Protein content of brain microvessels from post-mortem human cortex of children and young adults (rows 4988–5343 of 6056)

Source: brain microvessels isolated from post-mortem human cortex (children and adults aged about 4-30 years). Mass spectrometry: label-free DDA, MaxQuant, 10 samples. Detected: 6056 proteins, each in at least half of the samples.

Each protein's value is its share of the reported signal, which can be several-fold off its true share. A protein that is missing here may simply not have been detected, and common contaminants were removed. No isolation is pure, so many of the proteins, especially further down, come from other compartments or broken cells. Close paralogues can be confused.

Rank	Symbol	Description	Abundance (ppm)	Detected in
4988	THOC5	THO complex subunit 5	1.4	8/10
4989	STK4	Serine/threonine-protein kinase 4	1.4	8/10
4990	CTSL	Procathepsin L	1.4	6/10
4991	AKT3	RAC-gamma serine/threonine-protein kinase	1.4	7/10
4992	AKAP5	A-kinase anchor protein 5	1.4	7/10
4993	SPEG	Striated muscle preferentially expressed protein kinase	1.4	7/10
4994	HECW1	E3 ubiquitin-protein ligase HECW1	1.4	8/10
4995	LOX	Protein-lysine 6-oxidase	1.4	5/10
4996	MZT1	Mitotic-spindle organizing protein 1	1.4	7/10
4997	ANAPC1	Anaphase-promoting complex subunit 1	1.3	7/10
4998	IL3RA	Interleukin-3 receptor subunit alpha	1.3	5/10
4999	ARMC6	Armadillo repeat-containing protein 6	1.3	8/10
5000	MAPK8	Mitogen-activated protein kinase 8	1.3	8/10
5001	AKT1S1	Proline-rich AKT1 substrate 1	1.3	10/10
5002	HCN1	Potassium/sodium hyperpolarization-activated cyclic nucleotide-gated channel 1	1.3	6/10
5003	IGKV4-1	Immunoglobulin kappa variable 4-1	1.3	6/10
5004	BUD31	Protein BUD31 homolog	1.3	9/10
5005	ARHGEF37	Rho guanine nucleotide exchange factor 37	1.3	10/10
5006	AASDHPPT	L-aminoadipate-semialdehyde dehydrogenase-phosphopantetheinyl transferase	1.3	8/10
5007	AP5Z1	AP-5 complex subunit zeta-1	1.3	8/10
5008	MED16	Mediator of RNA polymerase II transcription subunit 16	1.3	6/10
5009	SETD3	Actin-histidine N-methyltransferase	1.3	9/10
5010	CPSF4	Cleavage and polyadenylation specificity factor subunit 4	1.3	8/10
5011	FCN3	Ficolin-3	1.3	8/10
5012	TXNDC9	Thioredoxin domain-containing protein 9	1.3	8/10
5013	RBP1	Retinol-binding protein 1	1.3	6/10
5014	GOLPH3	Golgi phosphoprotein 3	1.3	10/10
5015	THOC7	THO complex subunit 7	1.3	7/10
5016	SHANK1	SH3 and multiple ankyrin repeat domains protein 1	1.3	7/10
5017	KHNYN	Protein KHNYN	1.3	10/10
5018	CTSF	Cathepsin F	1.3	6/10
5019	CPQ	Carboxypeptidase Q	1.3	7/10
5020	TANC1	Protein TANC1	1.3	7/10
5021	UHRF2	E3 ubiquitin-protein ligase UHRF2	1.3	8/10
5022	TMEM51	Transmembrane protein 51	1.3	7/10
5023	SOAT1	Sterol O-acyltransferase 1	1.3	7/10
5024	PRCP	Lysosomal Pro-X carboxypeptidase	1.3	9/10
5025	MAP3K10	Mitogen-activated protein kinase kinase kinase 10	1.3	8/10
5026	HMGCS1	Hydroxymethylglutaryl-CoA synthase, cytoplasmic	1.3	8/10
5027	TIA1	Cytotoxic granule associated RNA binding protein TIA1	1.3	10/10
5028	BAG2	BAG family molecular chaperone regulator 2	1.3	7/10
5029	RBMS3	RNA-binding motif, single-stranded-interacting protein 3	1.3	7/10
5030	MORC3	MORC family CW-type zinc finger protein 3	1.3	6/10
5031	IFT20	Intraflagellar transport protein 20 homolog	1.3	8/10
5032	ITPK1	Inositol-tetrakisphosphate 1-kinase	1.3	6/10
5033	CPLX1	Complexin-1	1.3	7/10
5034	PKP2	Plakophilin-2	1.3	8/10
5035	NIPA1	Magnesium transporter NIPA1	1.3	6/10
5036	REEP3	Receptor expression-enhancing protein 3	1.3	7/10
5037	SIAE	Sialate O-acetylesterase	1.3	7/10
5038	ANLN	Anillin	1.3	6/10
5039	AASS	Alpha-aminoadipic semialdehyde synthase, mitochondrial	1.3	6/10
5040	LRP1B	Low-density lipoprotein receptor-related protein 1B	1.3	9/10
5041	GMEB2	Glucocorticoid modulatory element-binding protein 2	1.3	10/10
5042	TPD52L1	Tumor protein D53	1.3	5/10
5043	TMEM192	Transmembrane protein 192	1.3	6/10
5044	RPL3L	Ribosomal protein uL3-like	1.3	7/10
5045	CYP46A1	Cholesterol 24-hydroxylase	1.3	7/10
5046	YEATS4	YEATS domain-containing protein 4	1.3	7/10
5047	USP40	Ubiquitin carboxyl-terminal hydrolase 40	1.3	9/10
5048	CPOX	Oxygen-dependent coproporphyrinogen-III oxidase, mitochondrial	1.3	7/10
5049	PTPRJ	Receptor-type tyrosine-protein phosphatase eta	1.3	6/10
5050	PRKCD	Protein kinase C delta type	1.3	9/10
5051	C6orf89	Bombesin receptor-activated protein C6orf89	1.3	10/10
5052	KCNA2	Potassium voltage-gated channel subfamily A member 2	1.3	6/10
5053	PCNX3	Pecanex-like protein 3	1.3	10/10
5054	CLCN6	H(+)/Cl(-) exchange transporter 6	1.3	5/10
5055	EML2	Echinoderm microtubule-associated protein-like 2	1.3	5/10
5056	APOM	Apolipoprotein M	1.3	8/10
5057	ARHGAP27	Rho GTPase-activating protein 27	1.3	6/10
5058	DCP2	m7GpppN-mRNA hydrolase	1.3	10/10
5059	HAT1	Histone acetyltransferase type B catalytic subunit	1.3	5/10
5060	ORC3	Origin recognition complex subunit 3	1.3	9/10
5061	HERC6	Probable E3 ubiquitin-protein ligase HERC6	1.3	5/10
5062	ADGRL4	Adhesion G protein-coupled receptor L4	1.3	8/10
5063	GOLM2	Protein GOLM2	1.3	8/10
5064	LHPP	Phospholysine phosphohistidine inorganic pyrophosphate phosphatase	1.3	5/10
5065	IGHV3-15/IGHV3-72/IGHV3-73	Immunoglobulin heavy variable 3-15	1.3	5/10
5066	SLIT1	Slit homolog 1 protein	1.3	7/10
5067	SCPEP1	Retinoid-inducible serine carboxypeptidase	1.3	8/10
5068	ARHGAP32	Rho GTPase-activating protein 32	1.3	8/10
5069	RNASEL	2-5A-dependent ribonuclease	1.3	8/10
5070	CTNNA3	Catenin alpha-3	1.3	10/10
5071	MMP2	72 kDa type IV collagenase	1.2	9/10
5072	TIMM17B	Mitochondrial import inner membrane translocase subunit Tim17-B	1.2	9/10
5073	PWP2	Periodic tryptophan protein 2 homolog	1.2	8/10
5074	ALS2CL	ALS2 C-terminal-like protein	1.2	9/10
5075	SH2D3C	SH2 domain-containing protein 3C	1.2	8/10
5076	GAN	Gigaxonin	1.2	8/10
5077	ARHGAP12	Rho GTPase-activating protein 12	1.2	8/10
5078	THUMPD3	tRNA (guanine(6)-N(2))-methyltransferase THUMP3	1.2	5/10
5079	FLCN	Folliculin	1.2	10/10
5080	TMED8	Protein TMED8	1.2	5/10
5081	PXMP2	Peroxisomal membrane protein 2	1.2	8/10
5082	EDIL3	EGF-like repeat and discoidin I-like domain-containing protein 3	1.2	6/10
5083	SYT12	Synaptotagmin-12	1.2	8/10
5084	FAT1	Protocadherin Fat 1	1.2	6/10
5085	SMOC1	SPARC-related modular calcium-binding protein 1	1.2	7/10
5086	MRPL21	Large ribosomal subunit protein bL21m	1.2	8/10
5087	MRPS25	Small ribosomal subunit protein mS25	1.2	7/10
5088	FAHD1	Oxaloacetate tautomerase FAHD1, mitochondrial	1.2	6/10
5089	SIPA1L2	Signal-induced proliferation-associated 1-like protein 2	1.2	9/10
5090	VCAM1	Vascular cell adhesion protein 1	1.2	9/10
5091	KIF1C	Kinesin-like protein KIF1C	1.2	9/10
5092	GMCL2	Germ cell-less protein-like 2	1.2	6/10
5093	SERPINA3	Alpha-1-antichymotrypsin	1.2	6/10
5094	MORC2	ATPase MORC2	1.2	8/10
5095	MYH7	Myosin-7	1.2	6/10
5096	MED18	Mediator of RNA polymerase II transcription subunit 18	1.2	6/10
5097	SVIP	Small VCP/p97-interacting protein	1.2	7/10
5098	THOC1	THO complex subunit 1	1.2	7/10
5099	NELFA	Negative elongation factor A	1.2	10/10
5100	SLC38A10	Solute carrier family 38 member 10	1.2	7/10
5101	SARS2	Serine--tRNA ligase, mitochondrial	1.2	10/10
5102	PHF14	PHD finger protein 14	1.2	8/10
5103	HIBCH	3-hydroxyisobutyryl-CoA hydrolase, mitochondrial	1.2	8/10
5104	SMPD1	Sphingomyelin phosphodiesterase	1.2	7/10
5105	PARS2	Probable proline--tRNA ligase, mitochondrial	1.2	9/10
5106	OTUD7B	OTU domain-containing protein 7B	1.2	6/10
5107	SLC9A6	Sodium/hydrogen exchanger 6	1.2	6/10
5108	BLOC1S4	Biogenesis of lysosome-related organelles complex 1 subunit 4	1.2	7/10
5109	PTRH1	Peptidyl-tRNA hydrolase	1.2	8/10
5110	MPP7	MAGUK p55 subfamily member 7	1.2	7/10
5111	CHN1	N-chimaerin	1.2	7/10
5112	MZT2B/MZT2A	Mitotic-spindle organizing protein 2B	1.2	8/10
5113	NME1	Nucleoside diphosphate kinase A	1.2	8/10
5114	IRAK1	Interleukin-1 receptor-associated kinase 1	1.2	8/10
5115	STEAP3	Metalloreductase STEAP3	1.2	8/10
5116	YIF1A	Protein YIF1A	1.2	7/10
5117	PPIH	Peptidyl-prolyl cis-trans isomerase H	1.2	6/10
5118	LGMN	Legumain	1.2	7/10
5119	FDXR	NADPH:adrenodoxin oxidoreductase, mitochondrial	1.2	6/10
5120	KIAA1549L	UPF0606 protein KIAA1549L	1.2	7/10
5121	SARAF	Store-operated calcium entry-associated regulatory factor	1.2	5/10
5122	HEG1	Protein HEG homolog 1	1.2	9/10
5123	PCOLCE	Procollagen C-endopeptidase enhancer 1	1.2	9/10
5124	CNKSR2	Connector enhancer of kinase suppressor of ras 2	1.2	7/10
5125	NHEJ1	Non-homologous end-joining factor 1	1.2	9/10
5126	ZNF362	Zinc finger protein 362	1.2	7/10
5127	CLP1	Polyribonucleotide 5'-hydroxyl-kinase Clp1	1.2	8/10
5128	EXOSC9	Exosome complex component RRP45	1.2	10/10
5129	RFX3	Transcription factor RFX3	1.2	6/10
5130	FAM234B	Protein FAM234B	1.2	8/10
5131	MYO1G	Unconventional myosin-Ig	1.2	7/10
5132	ACO1	Cytoplasmic aconitate hydratase	1.2	10/10
5133	ADAM9	Disintegrin and metalloproteinase domain-containing protein 9	1.2	7/10
5134	SRSF12	Serine/arginine-rich splicing factor 12	1.2	7/10
5135	CSRP2	Cysteine and glycine-rich protein 2	1.2	5/10
5136	OSTM1	Osteopetrosis-associated transmembrane protein 1	1.2	5/10
5137	BLOC1S3	Biogenesis of lysosome-related organelles complex 1 subunit 3	1.1	8/10
5138	TTR	Transthyretin	1.1	6/10
5139	BID	BH3-interacting domain death agonist	1.1	8/10
5140	FAM177A1	Protein FAM177A1	1.1	6/10
5141	GNL3	Guanine nucleotide-binding protein-like 3	1.1	8/10
5142	RAP1GAP2	Rap1 GTPase-activating protein 2	1.1	6/10
5143	RFK	Riboflavin kinase	1.1	7/10
5144	COQ10B	Coenzyme Q-binding protein COQ10 homolog B, mitochondrial	1.1	6/10
5145	BCL7C	B-cell CLL/lymphoma 7 protein family member C	1.1	7/10
5146	COPZ2	Coatomer subunit zeta-2	1.1	8/10
5147	CBARP	Voltage-dependent calcium channel beta subunit-associated regulatory protein	1.1	8/10
5148	GAD1	Glutamate decarboxylase 1	1.1	9/10
5149	MAP2K7	Dual specificity mitogen-activated protein kinase kinase 7	1.1	8/10
5150	ANTXR2	Anthrax toxin receptor 2	1.1	8/10
5151	GTF2H4	General transcription factor IIH subunit 4	1.1	8/10
5152	TAF5	Transcription initiation factor TFIID subunit 5	1.1	9/10
5153	PIK3AP1	Phosphoinositide 3-kinase adapter protein 1	1.1	9/10
5154	WIPF2	WAS/WASL-interacting protein family member 2	1.1	7/10
5155	MRPS2	Small ribosomal subunit protein uS2m	1.1	7/10
5156	SMG9	Nonsense-mediated mRNA decay factor SMG9	1.1	8/10
5157	PIK3C2B	Phosphatidylinositol 4-phosphate 3-kinase C2 domain-containing subunit beta	1.1	8/10
5158	NOVA1	RNA-binding protein Nova-1	1.1	5/10
5159	APOH	Beta-2-glycoprotein 1	1.1	7/10
5160	SH2D5	SH2 domain-containing protein 5	1.1	5/10
5161	SLC1A1	Excitatory amino acid transporter 3	1.1	7/10
5162	GALNT1	Polypeptide N-acetylgalactosaminyltransferase 1	1.1	6/10
5163	SUPT4H1	Transcription elongation factor SPT4	1.1	5/10
5164	TMC6	Transmembrane channel-like protein 6	1.1	7/10
5165	ATG2A	Autophagy-related protein 2 homolog A	1.1	6/10
5166	CRELD2	Protein disulfide isomerase CRELD2	1.1	5/10
5167	PAK5	Serine/threonine-protein kinase PAK 5	1.1	9/10
5168	PLBD2	Putative phospholipase B-like 2	1.1	6/10
5169	CRYZL1	Quinone oxidoreductase-like protein 1	1.1	5/10
5170	MECR	Enoyl-[acyl-carrier-protein] reductase, mitochondrial	1.1	6/10
5171	PLCB4	1-phosphatidylinositol 4,5-bisphosphate phosphodiesterase beta-4	1.1	6/10
5172	CHN2	Beta-chimaerin	1.1	6/10
5173	GABARAPL1/GABARAP	Gamma-aminobutyric acid receptor-associated protein-like 1	1.1	6/10
5174	TUSC2	Tumor suppressor candidate 2	1.1	5/10
5175	MED15	Mediator of RNA polymerase II transcription subunit 15	1.1	7/10
5176	SERPINB1	Leukocyte elastase inhibitor	1.1	6/10
5177	PXDC1	PX domain-containing protein 1	1.1	8/10
5178	HDAC9	Histone deacetylase 9	1.1	6/10
5179	PNKP	Bifunctional polynucleotide phosphatase/kinase	1.1	5/10
5180	GPS2	G protein pathway suppressor 2	1.1	9/10
5181	EPS8L2	Epidermal growth factor receptor kinase substrate 8-like protein 2	1.1	10/10
5182	EPPK1	Epiplakin	1.1	9/10
5183	C8orf33	UPF0488 protein C8orf33	1.1	9/10
5184	SP110	Sp110 nuclear body protein	1.1	6/10
5185	ODF2	Outer dense fiber protein 2	1.1	7/10
5186	FBXL15	F-box/LRR-repeat protein 15	1.1	5/10
5187	MRPL40	Large ribosomal subunit protein mL40	1.1	7/10
5188	SMAD1	Mothers against decapentaplegic homolog 1	1.1	8/10
5189	GRK3	G protein-coupled receptor kinase 3	1.1	8/10
5190	KLC4	Kinesin light chain 4	1.1	7/10
5191	SLC22A23	Solute carrier family 22 member 23	1.1	6/10
5192	LOXL4	Lysyl oxidase homolog 4	1.1	5/10
5193	LAIR2	Leukocyte-associated immunoglobulin-like receptor 2	1.1	5/10
5194	ANKRD13D	Ankyrin repeat domain-containing protein 13D	1.1	9/10
5195	DUSP22	Dual specificity protein phosphatase 22	1.1	5/10
5196	IP6K1	Inositol hexakisphosphate kinase 1	1.1	8/10
5197	CYP2S1	Cytochrome P450 2S1	1.1	9/10
5198	CSMD2	CUB and sushi domain-containing protein 2	1.1	6/10
5199	BOP1	Ribosome biogenesis protein BOP1	1.1	9/10
5200	ORAI1	Calcium release-activated calcium channel protein 1	1.1	9/10
5201	SNAPIN	SNARE-associated protein Snapin	1.1	6/10
5202	MAPKBP1	Mitogen-activated protein kinase-binding protein 1	1.1	8/10
5203	RFC2	Replication factor C subunit 2	1.1	7/10
5204	HFE	Hereditary hemochromatosis protein	1.1	9/10
5205	LRRC75A	Leucine-rich repeat-containing protein 75A	1.1	10/10
5206	AP4S1	AP-4 complex subunit sigma-1	1.1	10/10
5207	SCFD2	Sec1 family domain-containing protein 2	1.1	9/10
5208	GPN1	GPN-loop GTPase 1	1.1	6/10
5209	MGST1	Microsomal glutathione S-transferase 1	1.1	6/10
5210	MCMBP	Mini-chromosome maintenance complex-binding protein	1.1	8/10
5211	CCNYL1	Cyclin-Y-like protein 1	1.1	8/10
5212	CWF19L1	CWF19-like protein 1	1.1	7/10
5213	COQ5	2-methoxy-6-polyprenyl-1,4-benzoquinol methylase, mitochondrial	1.1	8/10
5214	DPEP1	Dipeptidase 1	1.1	6/10
5215	NOP2	28S rRNA (cytosine(4447)-C(5))-methyltransferase	1	5/10
5216	FAS	Tumor necrosis factor receptor superfamily member 6	1	5/10
5217	RHBDF2	Inactive rhomboid protein 2	1	8/10
5218	COL8A2	Collagen alpha-2(VIII) chain	1	6/10
5219	GLOD4	Glyoxalase domain-containing protein 4	1	7/10
5220	ATG16L1	Autophagy-related protein 16-1	1	7/10
5221	DYNC2H1	Cytoplasmic dynein 2 heavy chain 1	1	7/10
5222	MIB2	E3 ubiquitin-protein ligase MIB2	1	8/10
5223	PCDHA3/PCDHA2/PCDHA13/…	Protocadherin alpha-3	1	6/10
5224	ZRANB2	Zinc finger Ran-binding domain-containing protein 2	1	8/10
5225	NUP43	Nucleoporin Nup43	1	6/10
5226	NPR1	Atrial natriuretic peptide receptor 1	1	8/10
5227	HS2ST1	Heparan sulfate 2-O-sulfotransferase 1	1	8/10
5228	DNAJC1	DnaJ homolog subfamily C member 1	1	9/10
5229	EIF4ENIF1	Eukaryotic translation initiation factor 4E transporter	1	8/10
5230	RFC1	Replication factor C subunit 1	1	9/10
5231	UPRT	Uracil phosphoribosyltransferase homolog	1	10/10
5232	SMARCD1	SWI/SNF-related matrix-associated actin-dependent regulator of chromatin subfamily D member 1	1	7/10
5233	NOL11	Nucleolar protein 11	1	10/10
5234	SERPINB9	Serpin B9	1	6/10
5235	CLEC11A	C-type lectin domain family 11 member A	1	7/10
5236	RUSC1	AP-4 complex accessory subunit RUSC1	1	8/10
5237	ARL6IP4	ADP-ribosylation factor-like protein 6-interacting protein 4	1	6/10
5238	DDX41	Probable ATP-dependent RNA helicase DDX41	1	5/10
5239	TMEM165	Putative divalent cation/proton antiporter TMEM165	1	5/10
5240	OSBPL2	Oxysterol-binding protein-related protein 2	1	10/10
5241	CHPT1	Cholinephosphotransferase 1	1	7/10
5242	SLC16A3	Monocarboxylate transporter 4	1	9/10
5243	FARP2	FERM, ARHGEF and pleckstrin domain-containing protein 2	1	9/10
5244	MRPL47	Large ribosomal subunit protein uL29m	1	8/10
5245	ARSB	Arylsulfatase B	1	6/10
5246	GRIN2B	Glutamate receptor ionotropic, NMDA 2B	1	7/10
5247	NELFE	Negative elongation factor E	1	7/10
5248	LEPROT	Leptin receptor gene-related protein	1	6/10
5249	INTS6	Integrator complex subunit 6	1	7/10
5250	PEX6	Peroxisomal ATPase PEX6	1	7/10
5251	CAMSAP1	Calmodulin-regulated spectrin-associated protein 1	1	7/10
5252	VSIG4	V-set and immunoglobulin domain-containing protein 4	1	6/10
5253	HSPB2	Heat shock protein beta-2	1	6/10
5254	GAA	Lysosomal alpha-glucosidase	1	7/10
5255	ERCC4	DNA repair endonuclease XPF	1	5/10
5256	AP5B1	AP-5 complex subunit beta-1	1	10/10
5257	CRACD	Capping protein-inhibiting regulator of actin dynamics	1	6/10
5258	DNAJC2	DnaJ homolog subfamily C member 2	1	7/10
5259	MLH1	DNA mismatch repair protein Mlh1	1	6/10
5260	MPPED1	Metallophosphoesterase domain-containing protein 1	1	6/10
5261	UCHL3	Ubiquitin carboxyl-terminal hydrolase isozyme L3	1	6/10
5262	PPM1L	Protein phosphatase 1L	1	8/10
5263	SLC39A6	Zinc transporter ZIP6	1	6/10
5264	SMPD3	Sphingomyelin phosphodiesterase 3	1	6/10
5265	MED17	Mediator of RNA polymerase II transcription subunit 17	1	9/10
5266	SLC22A17	Solute carrier family 22 member 17	0.99	6/10
5267	NAXE	NAD(P)H-hydrate epimerase	0.99	7/10
5268	NOS1	Nitric oxide synthase 1	0.99	7/10
5269	USP15	Ubiquitin carboxyl-terminal hydrolase 15	0.99	7/10
5270	TAF7	Transcription initiation factor TFIID subunit 7	0.99	9/10
5271	POLR2G	DNA-directed RNA polymerase II subunit RPB7	0.99	10/10
5272	NDFIP1	NEDD4 family-interacting protein 1	0.99	8/10
5273	ARHGEF9	Rho guanine nucleotide exchange factor 9	0.99	9/10
5274	ICAM3	Intercellular adhesion molecule 3	0.98	8/10
5275	PLEKHG2	Pleckstrin homology domain-containing family G member 2	0.98	7/10
5276	HBM	Hemoglobin subunit mu	0.98	6/10
5277	TCAF2	TRPM8 channel-associated factor 2	0.98	5/10
5278	CPTP	Ceramide-1-phosphate transfer protein	0.98	7/10
5279	AKAP6	A-kinase anchor protein 6	0.97	8/10
5280	NCK1	SH2/SH3 adapter protein NCK1	0.97	6/10
5281	ANKRD28	Serine/threonine-protein phosphatase 6 regulatory ankyrin repeat subunit A	0.97	6/10
5282	NDC80	Kinetochore protein NDC80 homolog	0.97	8/10
5283	SMG8	Nonsense-mediated mRNA decay factor SMG8	0.97	8/10
5284	DENND10/DENND10P1	DENN domain-containing protein 10	0.97	6/10
5285	BRD1	Bromodomain-containing protein 1	0.97	7/10
5286	MICALL2	MICAL-like protein 2	0.97	7/10
5287	LARP4B	La-related protein 4B	0.97	8/10
5288	CARMIL2	Capping protein, Arp2/3 and myosin-I linker protein 2	0.97	7/10
5289	CIB1	Calcium and integrin-binding protein 1	0.96	9/10
5290	RXRB/RXRG	Retinoic acid receptor RXR-beta	0.96	9/10
5291	LZTR1	Leucine-zipper-like transcriptional regulator 1	0.96	7/10
5292	PREPL	Prolyl endopeptidase-like	0.96	7/10
5293	NACAD	NAC-alpha domain-containing protein 1	0.96	7/10
5294	UCKL1	Uridine-cytidine kinase-like 1	0.96	6/10
5295	ASPSCR1	Tether containing UBX domain for GLUT4	0.96	5/10
5296	ORM1	Alpha-1-acid glycoprotein 1	0.96	5/10
5297	CCDC97	Coiled-coil domain-containing protein 97	0.96	7/10
5298	NAA35	N-alpha-acetyltransferase 35, NatC auxiliary subunit	0.96	10/10
5299	PTPRF	Receptor-type tyrosine-protein phosphatase F	0.96	8/10
5300	MEPCE	7SK snRNA methylphosphate capping enzyme	0.96	8/10
5301	NBEAL2	Neurobeachin-like protein 2	0.96	7/10
5302	RUNDC3A	RUN domain-containing protein 3A	0.96	7/10
5303	MFSD5	Molybdate-anion transporter	0.96	9/10
5304	NOC3L	Nucleolar complex protein 3 homolog	0.95	9/10
5305	MRPL9	Large ribosomal subunit protein bL9m	0.95	9/10
5306	SCOC	Short coiled-coil protein	0.95	7/10
5307	BRD9	Bromodomain-containing protein 9	0.95	9/10
5308	IDH1	Isocitrate dehydrogenase [NADP] cytoplasmic	0.95	9/10
5309	APOL1	Apolipoprotein L1	0.95	6/10
5310	HDAC4	Histone deacetylase 4	0.95	8/10
5311	MYO9A	Unconventional myosin-IXa	0.95	7/10
5312	NRAS	GTPase NRas	0.95	7/10
5313	RHOQ	Rho-related GTP-binding protein RhoQ	0.95	6/10
5314	BRCA1	Breast cancer type 1 susceptibility protein	0.94	6/10
5315	LYAR	Cell growth-regulating nucleolar protein	0.94	8/10
5316	RBM4B	RNA-binding protein 4B	0.94	6/10
5317	RLBP1	Retinaldehyde-binding protein 1	0.94	5/10
5318	ZMYND11	Zinc finger MYND domain-containing protein 11	0.94	7/10
5319	SERAC1	Protein SERAC1	0.94	10/10
5320	TMEM263	Transmembrane protein 263	0.94	6/10
5321	GRAMD1A	Protein Aster-A	0.93	8/10
5322	AP1S1	AP-1 complex subunit sigma-1A	0.93	5/10
5323	SMS	Spermine synthase	0.93	7/10
5324	SAP30BP	SAP30-binding protein	0.93	5/10
5325	VTI1A	Vesicle transport through interaction with t-SNAREs homolog 1A	0.93	5/10
5326	ITPA	Inosine triphosphate pyrophosphatase	0.93	5/10
5327	PCDH7	Protocadherin-7	0.93	9/10
5328	LARP7	La-related protein 7	0.93	6/10
5329	MED1	Mediator of RNA polymerase II transcription subunit 1	0.93	9/10
5330	ERCC3	General transcription and DNA repair factor IIH helicase/translocase subunit XPB	0.93	8/10
5331	CDKN2AIP	CDKN2A-interacting protein	0.93	9/10
5332	KLHL42	Kelch-like protein 42	0.93	7/10
5333	NRP2	Neuropilin-2	0.92	7/10
5334	ATP6V1G1	V-type proton ATPase subunit G 1	0.92	5/10
5335	CDKL5	Cyclin-dependent kinase-like 5	0.92	5/10
5336	ZAP70	Tyrosine-protein kinase ZAP-70	0.92	8/10
5337	RMND5A	E3 ubiquitin-protein transferase RMND5A	0.92	9/10
5338	OSBPL11	Oxysterol-binding protein-related protein 11	0.92	8/10
5339	ATAD2	ATPase family AAA domain-containing protein 2	0.92	7/10
5340	OS9	Protein OS-9	0.92	10/10
5341	EXOSC5	Exosome complex component RRP46	0.92	6/10
5342	OTUD4	OTU domain-containing protein 4	0.91	10/10
5343	METTL16	RNA N(6)-adenosine-methyltransferase METTL16	0.91	7/10